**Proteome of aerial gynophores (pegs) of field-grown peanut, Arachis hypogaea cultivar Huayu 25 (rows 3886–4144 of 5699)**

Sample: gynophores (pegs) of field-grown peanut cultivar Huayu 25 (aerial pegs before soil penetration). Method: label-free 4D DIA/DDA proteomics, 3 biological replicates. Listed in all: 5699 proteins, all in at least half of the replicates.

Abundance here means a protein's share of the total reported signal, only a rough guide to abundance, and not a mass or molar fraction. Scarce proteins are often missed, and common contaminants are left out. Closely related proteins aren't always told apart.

Ahy_B05g077242 Methyltransferase  8.8 ppm
Ahy_A07g032031 Mitochondrial glycoprotein(predicted)  8.8 ppm
Ahy_A09g042444 Phosphoglucomutase (alpha-D-glucose-1,6-bisphosphate-dependent)  8.8 ppm
Ahy_B01g056319 Pectin acetylesterase  8.8 ppm
Ahy_A08g040231 Formylglycinamide ribonucleotide amidotransferase  8.8 ppm
Ahy_A01g000809 Polyadenylate-binding protein RBP45B (Fragment)(predicted)  8.7 ppm
Ahy_B10g104623 Phytocyanin domain-containing protein  8.7 ppm
Ahy_A07g034914 Dolichyl-diphosphooligosaccharide--protein glycosyltransferase subunit 1  8.7 ppm
Ahy_A09g042770 Aamy domain-containing protein  8.7 ppm
Ahy_B07g088588 Serine/threonine-protein phosphatase 5  8.7 ppm
Ahy_A07g032222 Usp domain-containing protein  8.7 ppm
Ahy_B04g069325 Peptide-methionine (R)-S-oxide reductase  8.7 ppm
Ahy_A05g023628 Lipid transfer protein(predicted)  8.7 ppm
Ahy_B03g066839 Mannan endo-1,4-beta-mannosidase  8.7 ppm
Ahy_A07g031592 Beta-glucosidase BoGH3B isoform A(predicted)  8.7 ppm
Ahy_A01g001140 Putative vacuolar protein sorting-associated protein(predicted)  8.7 ppm
Ahy_B06g083844 6-hydroxymethyl-7,8-dihydropterin pyrophosphokinase  8.7 ppm
Ahy_B06g081693 eIF-2B GDP-GTP exchange factor subunit alpha  8.7 ppm
Ahy_A03g013238 Aamy domain-containing protein  8.7 ppm
Ahy_B10g101192 CHCH domain-containing protein  8.7 ppm
Ahy_B10g103094 Glycoprotein 3-alpha-L-fucosyltransferase A (Fragment)(predicted)  8.7 ppm
Ahy_A10g048970 Aldo_ket_red domain-containing protein(predicted)  8.6 ppm
Ahy_B07g086932 Pyr_redox_2 domain-containing protein  8.6 ppm
Ahy_B06g085801 Conserved oligomeric Golgi complex subunit 8  8.6 ppm
Ahy_A09g046717 Transmembrane protein, putative  8.6 ppm
Ahy_B01g051492 ANK_REP_REGION domain-containing protein  8.6 ppm
Ahy_B08g093348 Transmembrane protein, putative(predicted)  8.6 ppm
Ahy_B10g104718 Copper transporter  8.6 ppm
Ahy_A09g041732 Protein kinase domain-containing protein  8.6 ppm
Ahy_A03g014612 PPM-type phosphatase domain-containing protein  8.6 ppm
Ahy_B05g076345 nicotinamide adenine dinucleotide transporter 1, chloroplastic-like(predicted)  8.6 ppm
Ahy_B01g051586 eIF2B_5 domain-containing protein  8.6 ppm
Ahy_B03g062361 Nuclear proteasome inhibitor UBLCP1  8.6 ppm
Ahy_A03g015175 Putative O-methyltransferase 3 isoform A(predicted)  8.6 ppm
Ahy_B01g056189 acetyl-CoA acetyltransferase, cytosolic 1(predicted)  8.6 ppm
Ahy_B08g094242 Aldehyde dehydrogenase  8.6 ppm
Ahy_B10g101297 Fn3_like domain-containing protein  8.6 ppm
Ahy_A07g033966 Hexosyltransferase  8.6 ppm
Ahy_A09g045486 Lipoxygenase  8.6 ppm
Ahy_A08g040562 transcription factor TGA2.2 isoform X3(predicted)  8.6 ppm
Ahy_B01g054058 GMC_OxRdtase_N domain-containing protein  8.6 ppm
Ahy_A06g026930 Endo/exonuclease/phosphatase domain-containing protein  8.6 ppm
Ahy_A09g045129 Putative polygalacturonase(predicted)  8.5 ppm
Ahy_A09g043628 CLP protease regulatory subunit CLPX3, mitochondrial isoform A(predicted)  8.5 ppm
Ahy_B03g061837 3-oxoacyl-[acyl-carrier-protein] reductase  8.5 ppm
Ahy_B04g069126 Adenosylhomocysteinase  8.5 ppm
Ahy_A03g010148 MFS domain-containing protein  8.5 ppm
Ahy_B09g096769 Serine/threonine-protein phosphatase  8.5 ppm
Ahy_A08g039614 Autophagy-related protein  8.5 ppm
Ahy_B03g063364 GTP cyclohydrolase II  8.5 ppm
Ahy_A07g032155 PfkB domain-containing protein  8.5 ppm
Ahy_A04g017849 subtilisin-like protease Glyma18g48580 isoform X1(predicted)  8.5 ppm
Ahy_B02g060558 C2H2-type domain-containing protein(predicted)  8.5 ppm
Ahy_B02g060096 probable calcium-binding protein CML49(predicted)  8.5 ppm
Ahy_A07g036080 Beta-hexosaminidase  8.5 ppm
Ahy_A09g045282 Vacuolar protein sorting-associated protein 51 homolog  8.5 ppm
Ahy_B10g103565 Glyceraldehyde-3-phosphate dehydrogenase  8.4 ppm
Ahy_A10g047929 Glycosyltransferase  8.4 ppm
Ahy_A08g039410 Plant/K8E10-2 protein(predicted)  8.4 ppm
Ahy_A04g021492 AMP-binding domain-containing protein  8.4 ppm
Ahy_A01g001488 FGGY carbohydrate kinase domain-containing protein(predicted)  8.4 ppm
Ahy_A10g050480 very-long-chain 3-oxoacyl-CoA reductase 1(predicted)  8.4 ppm
Ahy_B09g095250 Calcium-binding protein CML(predicted)  8.4 ppm
Ahy_B05g079318 CTP_transf_like domain-containing protein  8.4 ppm
Ahy_A07g037365 Coatomer subunit beta'  8.4 ppm
Ahy_B05g074113 PfkB domain-containing protein  8.4 ppm
Ahy_A01g000421 GTP-binding nuclear protein  8.4 ppm
Ahy_A06g027687 Importin N-terminal domain-containing protein  8.4 ppm
Ahy_A08g038482 SAICAR synthetase  8.3 ppm
Ahy_A04g019521 Putative tetratricopeptide-like helical domain-containing protein(predicted)  8.3 ppm
Ahy_A07g034161 PUA domain-containing protein  8.3 ppm
Ahy_B08g094357 Lipoxygenase  8.3 ppm
Ahy_B05g075938 Prostaglandin G/H synthase 2(predicted)  8.3 ppm
Ahy_B02g057609 serine/arginine-rich splicing factor RS31(predicted)  8.3 ppm
Ahy_A04g017108 Mannose-6-phosphate isomerase  8.3 ppm
Ahy_B03g063312 Vacuolar protein sorting-associated protein 28 homolog(predicted)  8.3 ppm
Ahy_A09g041859 PKS_ER domain-containing protein  8.3 ppm
Ahy_B07g087793 Mitochondrial glycoprotein(predicted)  8.3 ppm
Ahy_B04g070652 Glucose-6-phosphate 1-epimerase  8.3 ppm
Ahy_B02g057372 Rx_N domain-containing protein(predicted)  8.3 ppm
Ahy_A04g017102 Protein ABA DEFICIENT 4, chloroplastic isoform A(predicted)  8.3 ppm
Ahy_A08g041048 CLPTM1-like membrane protein cnrB isoform X1(predicted)  8.3 ppm
Ahy_B04g071787 Hexosyltransferase  8.3 ppm
Ahy_B09g097453 BOWMAN_BIRK domain-containing protein  8.3 ppm
Ahy_B05g078628 VOC domain-containing protein  8.3 ppm
Ahy_A03g016188 (1->3)-beta-glucan endohydrolase  8.3 ppm
Ahy_B07g087797 Serine/threonine-protein phosphatase  8.3 ppm
Ahy_A09g042362 Imidazoleglycerol-phosphate dehydratase  8.3 ppm
Ahy_B05g073855 RRM domain-containing protein  8.3 ppm
Ahy_B09g099370 Eukaryotic translation initiation factor 5B  8.3 ppm
Ahy_A02g005706 t-SNARE coiled-coil homology domain-containing protein  8.2 ppm
Ahy_A06g026643 50S ribosomal protein L22, chloroplastic  8.2 ppm
Ahy_B06g084863 GPI inositol-deacylase isoform C(predicted)  8.2 ppm
Ahy_A09g041379 Phosphoenolpyruvate carboxylase  8.2 ppm
Ahy_B01g055354 HATPase_c domain-containing protein  8.2 ppm
Ahy_A06g029260 Glutamate dehydrogenase  8.2 ppm
Ahy_A08g040525 OMPdecase  8.2 ppm
Ahy_B10g105108 Pseudouridine-5'-phosphate glycosidase isoform B(predicted)  8.2 ppm
Ahy_B08g094354 Mitochondrial import inner membrane translocase subunit TIM23-2(predicted)  8.2 ppm
Ahy_Scaffold6g107943 Ribosomal_L12 domain-containing protein(predicted)  8.2 ppm
Ahy_B10g100304 NmrA domain-containing protein  8.2 ppm
Ahy_B09g097900 Glycine-rich cell wall structural protein  8.1 ppm
Ahy_A06g030148 Carboxypeptidase  8.1 ppm
Ahy_A10g050581 ATP-dependent (S)-NAD(P)H-hydrate dehydratase  8.1 ppm
Ahy_A04g021259 3-ketodihydrosphingosine reductase(predicted)  8.1 ppm
Ahy_B01g055153 nuclear pore complex protein NUP43(predicted)  8.1 ppm
Ahy_B05g079158 MINDY_DUB domain-containing protein  8.1 ppm
Ahy_A04g020875 GLTP domain-containing protein  8.1 ppm
Ahy_A02g009260 Succinate--CoA ligase  8.1 ppm
Ahy_A02g006247 GST N-terminal domain-containing protein(predicted)  8.1 ppm
Ahy_A03g016146 serine/threonine-protein phosphatase 4 regulatory subunit 2(predicted)  8.1 ppm
Ahy_B03g062736 Aldedh domain-containing protein  8.1 ppm
Ahy_A03g011528 SHSP domain-containing protein  8.1 ppm
Ahy_A05g025796 Photosystem II D2 protein(predicted)  8.1 ppm
Ahy_A02g006176 geraniol 8-hydroxylase(predicted)  8.1 ppm
Ahy_A04g017563 Sigma-54 factor interaction domain-containing protein  8.1 ppm
Ahy_A08g037569 Methyltransf_21 domain-containing protein  8.1 ppm
Ahy_A05g022967 AAI domain-containing protein  8.1 ppm
Ahy_B03g061681 NAD(P)-bd_dom domain-containing protein  8.1 ppm
Ahy_A07g034533 WD_REPEATS_REGION domain-containing protein  8.1 ppm
Ahy_A03g012221 Aldehyde dehydrogenase  8.1 ppm
Ahy_A06g030326 selenoprotein H(predicted)  8.1 ppm
Ahy_B01g054441 PGR5-like protein 1A, chloroplastic(predicted)  8.1 ppm
Ahy_B05g078716 TOM1-like protein 2(predicted)  8.1 ppm
Ahy_A04g018534 BEACH domain-containing protein C2 isoform X1(predicted)  8 ppm
Ahy_B03g062467 SET domain-containing protein  8 ppm
Ahy_A03g014862 Usp domain-containing protein  8 ppm
Ahy_B04g071993 Ribosomal_L16 domain-containing protein  8 ppm
Ahy_A05g025226 TPR_REGION domain-containing protein  8 ppm
Ahy_B09g095340 Lysine--tRNA ligase  8 ppm
Ahy_A09g041797 3-ketoacyl-CoA synthase  8 ppm
Ahy_A04g018064 CBS domain-containing protein CBSX6(predicted)  8 ppm
Ahy_A06g029181 RRM domain-containing protein  8 ppm
Ahy_B05g079628 Maternal effect embryo arrest protein(predicted)  8 ppm
Ahy_A07g035835 SKP1-like protein  8 ppm
Ahy_B05g077305 protein SPIRAL1-like 1(predicted)  8 ppm
Ahy_B08g091987 Methyltransf_2 domain-containing protein  7.9 ppm
Ahy_A01g001647 Ribosomal protein S16(predicted)  7.9 ppm
Ahy_B08g090817 Ribosomal_L12 domain-containing protein  7.9 ppm
Ahy_A03g011919 SAP domain-containing protein  7.9 ppm
Ahy_A02g005641 Alpha-amylase(predicted)  7.9 ppm
Ahy_Scaffold1g106863 SHNi-TPR domain-containing protein  7.9 ppm
Ahy_A03g010846 protein GDAP2 homolog(predicted)  7.9 ppm
Ahy_Scaffold8g108454 transmembrane protein 33 homolog(predicted)  7.8 ppm
Ahy_B03g067116 Riboflavin synthase(predicted)  7.8 ppm
Ahy_A10g046936 UPF0160 protein MYG1, mitochondrial (Fragment)(predicted)  7.8 ppm
MCAT1-1 [Acyl-carrier-protein] S-malonyltransferase  7.8 ppm
Ahy_A01g001048 3-oxo-delta(4,5)-steroid 5-beta-reductase-like protein(predicted)  7.8 ppm
Ahy_A04g018370 Transmembrane protein(predicted)  7.8 ppm
Ahy_B08g092147 Non-specific serine/threonine protein kinase  7.8 ppm
Ahy_A07g031277 Lipase_GDSL domain-containing protein  7.8 ppm
Ahy_B03g062181 EKN  7.8 ppm
Ahy_B08g093364 PMR5N domain-containing protein  7.8 ppm
Ahy_A02g009979 PKS_ER domain-containing protein  7.8 ppm
Ahy_B06g085039 Pyr_redox_2 domain-containing protein  7.8 ppm
Ahy_B09g099216 Sucrose transporter SUT1(predicted)  7.8 ppm
Ahy_A08g037863 nucleobase-ascorbate transporter 3(predicted)  7.7 ppm
Ahy_A02g005954 CS domain-containing protein  7.7 ppm
Ahy_A08g040621 J domain-containing protein  7.7 ppm
Ahy_B01g052346 Heat shock 70 kDa protein 16(predicted)  7.7 ppm
Ahy_B06g081447 Rhodanese domain-containing protein  7.7 ppm
Ahy_B04g068900 Cupin_5 domain-containing protein  7.7 ppm
Ahy_B04g069414 Glycoside hydrolase(predicted)  7.7 ppm
Ahy_A09g043915 W2 domain-containing protein  7.7 ppm
Ahy_B10g101980 DUF4057 domain-containing protein  7.7 ppm
Ahy_Scaffold6g108018 Complex 1 protein, LYR family protein  7.7 ppm
Ahy_B09g096389 Single-stranded DNA-binding protein, mitochondrial(predicted)  7.7 ppm
Ahy_A08g039060 Histidine protein methyltransferase 1-like protein(predicted)  7.7 ppm
Ahy_A10g047211 Glucose-6-phosphate 1-dehydrogenase  7.7 ppm
Ahy_A07g036309 AMP-binding domain-containing protein  7.7 ppm
Ahy_A09g041612 Late embryogenesis abundant protein, putative(predicted)  7.7 ppm
Ahy_B09g096776 NADPH-dependent pterin aldehyde reductase (Fragment)(predicted)  7.7 ppm
LSM5 U6 snRNA-associated Sm-like protein LSm5  7.6 ppm
Ahy_A02g007854 Short-chain dehydrogenase/reductase(predicted)  7.6 ppm
Ahy_A09g046191 Protein DETOXIFICATION  7.6 ppm
Ahy_A03g011609 Clathrin light chain  7.6 ppm
Ahy_B07g088368 Glycosyltransferase  7.6 ppm
Ahy_B04g068881 (1->3)-beta-glucan endohydrolase  7.6 ppm
Ahy_B04g072611 Abhydrolase_3 domain-containing protein  7.6 ppm
Ahy_A10g046931 exosome complex component RRP42(predicted)  7.6 ppm
Ahy_A07g036233 Squalene synthase  7.6 ppm
Ahy_B06g082483 ATP synthase F0, A subunit(predicted)  7.6 ppm
Ahy_B03g068686 Vignain(predicted)  7.6 ppm
Ahy_A09g041537 Ubiquitin-conjugating enzyme E2-17 kDa  7.6 ppm
Ahy_B06g084234 60S acidic ribosomal protein P0(predicted)  7.5 ppm
Ahy_A08g040814 Calcium homeostasis endoplasmic reticulum protein(predicted)  7.5 ppm
Ahy_A05g021942 Putative acetyltransferase At3g50280 family(predicted)  7.5 ppm
Ahy_B04g072148 Diacylglycerol O-acyltransferase  7.5 ppm
Ahy_A09g041903 Importin N-terminal domain-containing protein  7.5 ppm
Ahy_A05g023892 Isoflavone 7-O-methyltransferase (Fragment)(predicted)  7.5 ppm
Ahy_B06g084427 Potassium transporter  7.5 ppm
Ahy_A07g032295 Ras-related protein RHN1(predicted)  7.5 ppm
Ahy_A03g015270 DUF1421 domain-containing protein  7.5 ppm
Ahy_B03g065188 HATPase_c domain-containing protein(predicted)  7.5 ppm
Ahy_A10g050211 Nucleoporin NDC1(predicted)  7.5 ppm
Ahy_A09g041377 GRAM domain-containing protein  7.5 ppm
Ahy_B03g066366 IGR domain-containing protein  7.5 ppm
Ahy_A01g004564 cellulose synthase-like protein E1(predicted)  7.5 ppm
Ahy_A03g011454 CoA carboxyltransferase N-terminal domain-containing protein  7.5 ppm
Ahy_B08g094131 V-type proton ATPase subunit a  7.4 ppm
Ahy_A08g038958 Beta-galactosidase  7.4 ppm
Ahy_A05g023366 Cytidine deaminase  7.4 ppm
Ahy_A03g016804 E3 UFM1-protein ligase 1-like protein(predicted)  7.4 ppm
Ahy_B05g078625 SurE domain-containing protein  7.4 ppm
Ahy_B01g055610 Putative gamma-glutamyl cyclotransferase(predicted)  7.4 ppm
Ahy_B01g053216 RING-type domain-containing protein  7.4 ppm
Ahy_B09g100090 Protein root UVB sensitive  7.4 ppm
Ahy_B09g095529 Dynamin-related protein 1E(predicted)  7.4 ppm
Ahy_A01g004415 CS domain-containing protein  7.4 ppm
Ahy_B07g087499 Putative major facilitator superfamily domain-containing protein(predicted)  7.4 ppm
Ahy_A01g002641 Geraniol 8-hydroxylase (Fragment)(predicted)  7.3 ppm
Ahy_A05g022561 Lipase_GDSL domain-containing protein  7.3 ppm
Ahy_B05g074405 Eukaryotic translation initiation factor 3 subunit J  7.3 ppm
Ahy_B03g063473 Putative cytochrome P450(predicted)  7.3 ppm
Ahy_Scaffold1g107519 GRAM domain-containing protein  7.3 ppm
Ahy_B03g068844 Chitinase  7.3 ppm
Ahy_B03g068046 Protein DETOXIFICATION  7.3 ppm
Ahy_A03g014831 Peptidylprolyl isomerase  7.3 ppm
Ahy_B08g092334 Bulb-type lectin domain-containing protein(predicted)  7.3 ppm
Ahy_A04g019248 Vacuolar cation/proton exchanger  7.3 ppm
Ahy_A03g011320 H15 domain-containing protein  7.3 ppm
Ahy_A02g009760 Mitochondrial adenine nucleotide transporter ADNT1 isoform A(predicted)  7.3 ppm
Ahy_B02g057714 CAAD domain-containing protein  7.2 ppm
Ahy_Scaffold1g107257 UPF0420 protein C16orf58 like (Fragment)(predicted)  7.2 ppm
Ahy_B04g069863 ADP-ribosylation factor GTPase-activating protein AGD10(predicted)  7.2 ppm
Ahy_A09g041595 F-actin-capping protein subunit beta  7.2 ppm
Ahy_A03g011713 MFS domain-containing protein  7.2 ppm
Ahy_A03g015758 DnaJ protein like(predicted)  7.2 ppm
Ahy_A04g017257 PPM-type phosphatase domain-containing protein  7.2 ppm
Ahy_B03g066728 OPA3-like protein(predicted)  7.2 ppm
Ahy_B05g078245 PMR5N domain-containing protein  7.2 ppm
Ahy_A10g047543 Biotin carboxyl carrier protein of acetyl-CoA carboxylase  7.2 ppm
Ahy_A07g032903 AAA domain-containing protein  7.2 ppm
Ahy_A08g040424 SHSP domain-containing protein  7.2 ppm
Ahy_B06g085480 PAP_fibrillin domain-containing protein  7.1 ppm
Ahy_B10g104479 ras-related protein RABC1-like(predicted)  7.1 ppm
Ahy_B03g063498 Ribosomal_L6e_N domain-containing protein  7.1 ppm
Ahy_B08g093390 Fe2OG dioxygenase domain-containing protein  7.1 ppm
Ahy_B03g068446 NOT2_3_5 domain-containing protein  7.1 ppm
Ahy_B04g068944 ATP synthase subunit epsilon, mitochondrial(predicted)  7.1 ppm
Ahy_A03g016889 Serine/threonine-protein phosphatase 6 regulatory subunit 3(predicted)  7.1 ppm
Ahy_A01g004008 Calcium-binding protein CML(predicted)  7.1 ppm
Ahy_A06g027835 CLIP-associated protein(predicted)  7.1 ppm
Ahy_B09g097715 Putative aldo-keto reductase  7.1 ppm
Ahy_A02g009634 Inorganic diphosphatase  7.1 ppm
Ahy_Scaffold1g107329 50S ribosomal protein L22, chloroplastic  7.1 ppm
Ahy_A06g027494 ER membrane protein complex subunit 2  7.1 ppm
Ahy_A08g040564 Peptidylprolyl isomerase  7 ppm
Ahy_B03g066470 NAD(P)H dehydrogenase (quinone)  7 ppm
Ahy_A06g029486 sialyltransferase-like protein 5(predicted)  7 ppm
Ahy_A05g022244 Hydrolase_4 domain-containing protein  7 ppm
Ahy_A10g050886 Putative oligopeptide transporter, OPT superfamily(predicted)  7 ppm
Ahy_B04g073623 Metallophos domain-containing protein(predicted)  7 ppm
Ahy_A01g003269 Peptidylprolyl isomerase  7 ppm
Ahy_B03g066116 Derlin  7 ppm
Ahy_A03g012327 Ribonuclease  7 ppm
Ahy_A05g023503 Putative proton-dependent oligopeptide transporter family, major facilitator superfamily(predicted)  7 ppm
Ahy_A08g039163 AAA domain-containing protein  7 ppm
Ahy_A07g035351 Photolyase/cryptochrome alpha/beta domain-containing protein  7 ppm